Title: ZNF611, Zinc finger protein 611 in Homo sapiens [Q8N823]

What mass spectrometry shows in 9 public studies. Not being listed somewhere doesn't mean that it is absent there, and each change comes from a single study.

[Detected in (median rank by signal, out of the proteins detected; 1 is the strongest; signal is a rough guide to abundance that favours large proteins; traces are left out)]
• Merkel cell carcinoma xenograft tumor (Homo sapiens with Mus musculus)  #3000 of 11000 (1 study)
• 22Rv1 cells  #3800 of 7300 (1 study)
• LNCaP AI cells  #4300 of 6700 (1 study)
• embryonic stem cells  #5100 of 8900 (1 study)
• T-ALL cells  #5000 of 7500 (1 study)
• embryoid bodies  #5500 of 8900 (1 study)
• foreskin fibroblasts  #5800 of 8800 (1 study)
• iPSC-derived cardiomyocytes  #7500 of 11000 (1 study)

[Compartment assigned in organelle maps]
• nucleus  NCI-H1975 cells, NCI-H727 cells

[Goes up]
• day 9 of differentiation vs day 0 iPSCs — human Ff-I01 iPSCs differentiated into hepatocyte-like cells in 2D culture — 1.9x (n=3)

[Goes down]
• acidic pH 6.4 vs pH 7.4, both in hypoxia — human SW1222 colorectal cancer cells — 1.7x (n=3)

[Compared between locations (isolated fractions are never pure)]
• nucleus vs cytosol, resting cells — Homo sapiens CD4+ T cells — 5.7x higher (n=3)